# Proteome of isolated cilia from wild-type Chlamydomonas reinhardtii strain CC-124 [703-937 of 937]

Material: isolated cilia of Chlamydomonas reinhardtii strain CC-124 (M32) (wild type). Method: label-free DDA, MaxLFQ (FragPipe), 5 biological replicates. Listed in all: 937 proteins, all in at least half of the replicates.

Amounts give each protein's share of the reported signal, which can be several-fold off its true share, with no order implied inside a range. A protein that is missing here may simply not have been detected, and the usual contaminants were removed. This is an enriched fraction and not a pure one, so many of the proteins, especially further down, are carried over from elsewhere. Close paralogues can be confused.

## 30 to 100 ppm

| symbol | protein name |
| --- | --- |
| AGO2 | Argonaute-like protein |
| ALA1 | Phospholipid-transporting ATPase aka Cre12.g536050_4532.1 |
| AOF3 | Flavin-containing amine oxidase aka Cre06.g272900_4532.1 |
| ARL13 | ARF-like GTPase aka Cre06.g301050_4532.1 |
| ARS5 | Arylsulfatase aka Cre10.g431800.t1.2 |
| ATPVB1 | Vacuolar ATP synthase subunit B aka Cre02.g076350.t1.2 |
| ATPVC1 | Vacuolar ATP synthase subunit C aka Cre06.g250250.t1.2 |
| BBS2 | Bardet-Biedl syndrome-2 associated protein aka Cre06.g257250_4532.1 |
| BBS3 | Bardet-Biedl syndrome-3 associated protein aka Cre16.g664500_4532.1 |
| BBS4 | Bardet Biedl syndrome-4 associated protein aka Cre12.g548650.t1.1 |
| BBS7 | Bardet-Biedl syndrome-7 associated protein aka Cre01.g043750.t1.1 |
| BBS9 | Bardet-Biedl syndrome-9 associated protein |
| CAH1 | Carbonic anhydrase 1 |
| CAV7 | Voltage-gated Ca2+ channel alpha subunit aka Cre10.g444850_4532.1 |
| CHLRE_01g001100v5 | Uncharacterized protein |
| CHLRE_01g004900v5 | Similar to Putatative Protease/Amidase aka Cre01.g004900_4532.1 |
| CHLRE_01g018750v5 | Uncharacterized protein |
| CHLRE_01g020800v5 | Uncharacterized protein |
| CHLRE_01g036150v5 | EF-hand domain-containing protein |
| CHLRE_01g036700v5 | Protein kinase domain-containing protein |
| CHLRE_01g049300v5 | Uncharacterized protein |
| CHLRE_01g069837v5 | Cyclic nucleotide-binding domain-containing protein |
| CHLRE_02g084150v5 | Uncharacterized protein |
| CHLRE_02g085000v5 | Uncharacterized protein |
| CHLRE_02g093850v5 | Cyclic nucleotide-binding domain-containing protein |
| CHLRE_02g100950v5 | Uncharacterized protein |
| CHLRE_02g142066v5 | Uncharacterized protein |
| CHLRE_02g142650v5 | Pherophorin domain-containing protein |
| CHLRE_03g144544v5 | Uncharacterized protein |
| CHLRE_03g144607v5 | EF-hand domain-containing protein |
| CHLRE_03g144887v5 | Flagellar associated protein |
| CHLRE_03g145727v5 | tyrosine--tRNA ligase |
| CHLRE_03g151150v5 | Uncharacterized protein |
| CHLRE_03g152300v5 | Uncharacterized protein |
| CHLRE_03g152550v5 | NACHT domain-containing protein |
| CHLRE_03g159000v5 | Uncharacterized protein |
| CHLRE_03g173900v5 | RING-type E3 ubiquitin transferase |
| CHLRE_03g174800v5 | Uncharacterized protein |
| CHLRE_03g177550v5 | Uncharacterized protein |
| CHLRE_03g177650v5 | Uncharacterized protein |
| CHLRE_03g181100v5 | Uncharacterized protein |
| CHLRE_03g199759v5 | Uncharacterized protein |
| CHLRE_03g199983v5 | Serine/threonine-protein phosphatase |
| CHLRE_03g202001v5 | Uncharacterized protein |
| CHLRE_03g206700v5 | Uncharacterized protein |
| CHLRE_04g217952v5 | C2HC/C3H-type domain-containing protein |
| CHLRE_04g228100v5 | Uncharacterized protein |
| CHLRE_04g228550v5 | Uncharacterized protein |
| CHLRE_04g232202v5 | Pherophorin domain-containing protein |
| CHLRE_05g236700v5 | Uncharacterized protein |
| CHLRE_05g244500v5 | Uncharacterized protein |
| CHLRE_05g245150v5 | Amine oxidase domain-containing protein |
| CHLRE_06g254850v5 | C2 domain-containing protein |
| CHLRE_06g255200v5 | C-type lectin domain-containing protein |
| CHLRE_06g272350v5 | Uncharacterized protein |
| CHLRE_06g273000v5 | Protein Kinase C Binding Protein |
| CHLRE_06g278167v5 | Uncharacterized protein |
| CHLRE_06g278300v5 | ALA-interacting subunit |
| CHLRE_06g280350v5 | Flagellar associated protein |
| CHLRE_06g286600v5 | Probable ubiquitin carboxyl-terminal hydrolase MINDY-4 |
| CHLRE_06g289600v5 | Uncharacterized protein |
| CHLRE_06g297800v5 | VIT domain-containing protein |
| CHLRE_07g313250v5 | ABC transporter domain-containing protein |
| CHLRE_07g337582v5 | Magnesium transporter MgtE intracellular domain-containing protein |
| CHLRE_07g347100v5 | Putative sugar epimerase aka Cre07.g347100_4532.1 |
| CHLRE_10g420500v5 | Ion transport domain-containing protein |
| CHLRE_10g423600v5 | Uncharacterized protein |
| CHLRE_10g427850v5 | PAS domain-containing protein |
| CHLRE_10g432450v5 | Uncharacterized protein |
| CHLRE_10g439750v5 | Uncharacterized protein |
| CHLRE_10g440550v5 | Uncharacterized protein |
| CHLRE_10g443550v5 | protein-serine/threonine phosphatase |
| CHLRE_10g444400v5 | TOG domain-containing protein |
| CHLRE_10g454150v5 | Putative serine or galactoside O-acetyltransferase |
| CHLRE_10g460100v5 | Uncharacterized protein |
| CHLRE_11g467706v5 | histone deacetylase |
| CHLRE_12g483800v5 | Serine carboxypeptidase aka Cre12.g483800_4532.1 |
| CHLRE_12g494900v5 | Putative Serine/threonine-protein phosphatase PP2A-3 catalytic subunit aka Cre12.g494900_4532.1 |
| CHLRE_12g507750v5 | Protein kinase domain-containing protein |
| CHLRE_12g522200v5 | Uncharacterized protein |
| CHLRE_12g533150v5 | CHRD domain-containing protein |
| CHLRE_12g538850v5 | Similar to Echinoderm Microtubule Associated Protein Like 5 |
| CHLRE_12g539650v5 | Polycystin cation channel PKD1/PKD2 domain-containing protein |
| CHLRE_13g582800v5 | ATP-grasp domain-containing protein |
| CHLRE_16g649150v5 | RING-type domain-containing protein |
| CHLRE_16g669000v5 | Uncharacterized protein |
| CHLRE_16g680250v5 | Uncharacterized protein |
| CHLRE_16g683147v5 | Uncharacterized protein |
| CHLRE_16g690991v5 | weak Similarity to Elongation factor 1 |
| CHLRE_17g702250v5 | Transient receptor potential ion channel protein aka Cre17.g702250.t1.1 |
| CHLRE_17g712900v5 | Uncharacterized protein |
| CHLRE_17g714400v5 | Uncharacterized protein |
| CHLRE_17g735250v5 | Uncharacterized protein |
| CHLRE_19g750197v5 | Kinesin motor domain-containing protein |
| CNG2 | Cyclic-nucleotide gated potassium channel aka Cre12.g553900_4532.1 |
| Cre09.g399030_4532.1 | -4-hydroxyphenylpyruvate dioxygenase aka Cre09.g399030.t1.1 |
| EFG3 | Translation elongation factor Tu family protein aka Cre06.g284750_4532.1 |
| EFH5 | EF-hand Calcium binding protein aka Cre08.g385100.t1.2 |
| FAP17 | Flagellar Associated Protein 17 |
| FAP175 | Ankyrin Repeat Flagellar Associated Protein 175 aka Cre05.g245500_4532.15 |
| FAP211 | Flagellar Associated Protein 211 aka Cre02.g077750_4532.2 |
| FAP270 | Flagellar Associated Protein 270 aka Cre09.g407250_4532.2 |
| FAP293 | Coiled-Coil Flagellar Associated Protein 293 aka Cre17.g739201_4532.1 |
| FAP304 | Flagellar Associated Protein 304 aka Cre01.g045150_4532.1 |
| FAP323 | Cyclic nucleotide-monophosphate binding domain Flagellar Associated Protein 323 aka Cre08.g367950_4532.1 |
| FAP328 | Flagellar Associated Protein 328 aka Cre02.g102050.t1.1 |
| FAP334 | Flagellar Associated Protein 334 |
| FAP357 | GAL4 DNA-binding enhancer protein 2 aka Cre15.g635600.t1.2 |
| FAP366 | Flagellar Associated Protein 366 aka Cre12.g534050_4532.1 |
| FAP377 | Flagellar Associated Protein 377 |
| FAP378 | Flagellar Associated Protein 378 aka Cre05.g240700.t1.1 |
| FAP38 | Flagellar Associated Protein 38 aka Cre05.g239500.t1.1 |
| FAP394 | Flagellar Associated Protein 394 |
| FAP395 | Flagellar Associated Protein 395 aka Cre06.g275950_4532.1 |
| FAP396 | Flagellar Associated Protein 396 |
| FAP404 | Flagellar Associated protein 404 |
| FAP405 | Flagellar Associated coiled-coil protein 405 aka Cre03.g156300_4532.1 |
| FAP406 | Flagellar Associated protein 406 |
| FAP87 | Flagellar Associated Protein 87 aka Cre01.g052150.t1.1 |
| FBA2 | Fructose-1 6-bisphosphate aldolase aka Cre02.g093450.t1.2 |
| GBLP | Small ribosomal subunit protein RACK1 |
| GDAK1 | Gliding Associated Kinase 1 aka Cre16.g665364.t1.1 |
| GSR1 | Glutathione reductase |
| HAD1 | Halo-acid dehalogenase-like hydrolase |
| HEL23 | Cytoplasmic DExD/H-box RNA helicase aka Cre04.g223850_4532.1 |
| HEL47 | DEAD box ATP-dependent RNA helicase aka Cre10.g427700.t1.2 |
| HSP70E | Heat shock protein 70E |
| HSP90A | Heat shock protein 90A aka Cre09.g386750.t1.2 |
| IPB1 | Importin beta aka Cre01.g034000.t1.2 |
| KAT3 | Katanin like protein 1 aka Cre10.g446400.t1.1 |
| KIN13A | Kinesin motor protein aka Cre09.g386700_4532.1 |
| LHCBM2 | Light-harvesting protein of photosystem II aka Cre12.g548400.t1.2 |
| MKP7 | Dual-specificity protein phosphatase |
| MSD3 | Mn superoxide dismutase aka Cre16.g676150.t1.2 |
| NIS1 | Nicastrin |
| NTR3 | NADPH dependent thioredoxin reductase |
| PDE27 | -3 5-cyclic-nucleotide phosphodiesterase |
| PMA2 | P-type ATPase/cation transporter plasma membrane aka Cre10.g459200_4532.3 |
| PMK | inositol-tetrakisphosphate 5-kinase aka Cre12.g555450_4532.1 |
| POC13 | Proteome of centriole protein 13 |
| RPL13 | Cytosolic 80S ribosomal protein L12 aka Cre14.g630100_4532.1 |
| RPL9 | Cytosolic 80S ribosomal protein L9 |
| RPLP2 | Acidic ribosomal protein P2 aka Cre02.g143050_4532.1 |
| RPPK2 | ribose-phosphate pyrophosphokinase |
| SAR1 | Sar-type small GTPase aka Cre11.g468300.t1.2 |
| SNF1 | SNF1-related kinase |
| SNRKB1 | regulatory subunit beta of snRK1 complex in Chlamydomonas aka Cre10.g457500.t1.1 |
| SSA6 | cilia-sensing structure and/or assembly aka Cre06.g278219_4532.1 |
| TEF20 | Notchless-like protein aka Cre12.g512750_4532.2 |
| TRP1 | Transient receptor potential ion channel protein aka Cre10.g452950.t1.1 |
| TRP10 | Transient receptor potential ion channel protein |
| TRP2 | Transient receptor potential ion channel protein aka Cre16.g655950_4532.1 |
| TSA1 | Alanyl-tRNA-synthetase aka Cre02.g143200_4532.1 |
| TSD2 | Aspartyl-tRNA synthetase aka Cre06.g279150_4532.1 |
| TSK1 | Lysyl-tRNA synthetase |
| TSL2 | Putative leucyl-tRNA synthetase |
| TTLL9 | Tubulin-Tyrosine Ligase 9 aka Cre17.g699500.t1.2 |
| UGE1 | UDP-D-glucose/UDP-D-galactose 4-epimerase 5 aka Cre04.g214502_4532.1 |
| YKT6 | Endosomal R-SNARE protein Yky6-family (R.II) aka Cre17.g728150_4532.1 |

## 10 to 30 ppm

| gene name | description |
| --- | --- |
| AAT2 | Alanine aminotransferase aka Cre06.g284700_4532.2 |
| ANK22b | CR074 protein |
| CAM11 | Calmodulin-like protein |
| CHLRE_01g003950v5 | TmcB/TmcC TPR repeats domain-containing protein |
| CHLRE_01g018700v5 | EF-hand domain-containing protein |
| CHLRE_01g029400v5 | Ion transport domain-containing protein |
| CHLRE_02g092650v5 | Uncharacterized protein |
| CHLRE_02g147350v5 | Uncharacterized protein |
| CHLRE_03g156850v5 | Guanylate cyclase domain-containing protein |
| CHLRE_03g166450v5 | Uncharacterized protein |
| CHLRE_03g168000v5 | Uncharacterized protein |
| CHLRE_03g170150v5 | C2 domain-containing protein |
| CHLRE_04g220800v5 | Uncharacterized protein |
| CHLRE_04g222550v5 | Uncharacterized protein |
| CHLRE_05g234640v5 | Uncharacterized protein |
| CHLRE_06g260950v5 | Uncharacterized protein |
| CHLRE_06g278086v5 | Uncharacterized protein |
| CHLRE_06g278700v5 | Conserved Ankyrin-Repeat Protein aka Cre06.g278700.t1.1 |
| CHLRE_06g305400v5 | Uncharacterized protein |
| CHLRE_07g322600v5 | Uncharacterized protein |
| CHLRE_07g356050v5 | Uncharacterized protein |
| CHLRE_08g376100v5 | Inositol-phosphate phosphatase aka Cre08.g376100.t1.2 |
| CHLRE_09g393650v5 | Protein kinase domain-containing protein |
| CHLRE_10g443150v5 | Uncharacterized protein |
| CHLRE_10g444000v5 | Uncharacterized protein |
| CHLRE_11g467531v5 | Flagellar associated protein |
| CHLRE_12g502150v5 | Uncharacterized protein |
| CHLRE_12g509700v5 | Uncharacterized protein |
| CHLRE_13g563006v5 | Uncharacterized protein |
| CHLRE_13g584200v5 | Glutaredoxin-like protein aka Cre13.g584200.t1.2 |
| CHLRE_16g672750v5 | K Homology domain-containing protein |
| CHLRE_16g677205v5 | Alpha-2-macroglobulin domain-containing protein |
| CHLRE_16g680300v5 | Uncharacterized protein |
| CHLRE_17g706250v5 | NB-ARC domain-containing protein |
| CHLRE_17g708100v5 | Similar to Hypoxanthine-Guanine |
| CHLRE_17g737050v5 | Rab-GAP TBC domain-containing protein |
| Cre09.g800997_4532.1 | __uncharacterized protein__ |
| CSE22 | Uncharacterized protein |
| EFH10 | EF-hand Calcium binding protein may be centrin-related aka Cre16.g680500.t1.1 |
| EFH6 | EF-hand Calcium binding protein aka Cre09.g413950.t1.1 |
| FAP218 | Flagellar Associated Protein 218 aka Cre03.g158400_4532.1 |
| FAP393 | Flagellar Associated Protein 393 |
| FXL6 | FixL-like PAS domain protein |
| GAPN1 | Glyceraldehyde 3-phosphate dehydrogenase nonphosphorylating aka Cre12.g556600_4532.1 |
| GSL4 | Glucan synthase-like 4 aka Cre03.g198200.t1.1 |
| HEL31 | DEAD/DEAH box helicase aka Cre06.g306850_4532.1 |
| HRP5 | Hydroxyproline-rich glycoprotein aka Cre02.g089450_4532.1 |
| ISG6 | Hydroxyproline-rich cell wall protein aka Cre17.g714800.t1.2 |
| KIL10 | Putative kinesin-like motor protein |
| KIN16A | Kinesin motor protein aka Cre10.g424300_4532.1 |
| KIN17-2 | Kinesin motor protein aka Cre13.g586500.t1.2 |
| LHCBM1 | Light-harvesting Chlorophyll a/b binding protein of LHCII aka Cre01.g066917_4532.1 |
| NDA7 | Type-II NADH dehydrogenase aka Cre12.g556228.t1.1 |
| PKHD1 | Similar to Fibrocystin aka Cre07.g340450.t1.1 |
| PKL1 | Protein Phosphatase 1 beta |
| psbC | photosystem II 43 kDa protein |
| PYK5 | Pyruvate kinase aka Cre02.g147900_4532.10 |
| RPS2 | Cytosolic 80S ribosomal protein S2 |
| SNRK2F | Conserved Ser/Thr Protein Kinase aka Cre11.g481000_4532.1 |
| SRR5 | Scavenger receptor cysteine rich (SRCR) protein |
| SUI1B | Translation initiation factor SUI1 family protein aka Cre07.g353550_4532.1 |
| TFC1 | Tubulin binding cofactor A aka Cre16.g670800.t1.2 |
| TSPSP1 | Trehalose-6-phosphate synthase/phosphatase class I aka Cre06.g278221.t1.1 |
| TSV2 | Valyl-tRNA synthetase aka Cre12.g537100.t1.2 |
| TXC1 | Transcriptional coactivator-like protein |

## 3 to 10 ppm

| symbol | name |
| --- | --- |
| CHLRE_01g004200v5 | Uncharacterized protein |
| CHLRE_06g256600v5 | Nephrocystin 3-like N-terminal domain-containing protein |
| CHLRE_06g302250v5 | Uncharacterized protein |
| CHLRE_06g310400v5 | Uncharacterized protein |
| CHLRE_08g371000v5 | Uncharacterized protein |
| CHLRE_12g555500v5 | Nicotinate-nucleotide--dimethylbenzimidazole phosphoribosyltransferase |
| CHLRE_16g683550v5 | Methionine synthase reductase |
| IPB2 | Importin beta-3 homolog aka Cre14.g633750_4532.1 |
| MPI1 | Mannose-6-phosphate isomerase type I aka Cre02.g147650_4532.1 |
| NAB1 | Nucleic acid binding protein |
| PDO2 | Protein disulfide oxidoreductase |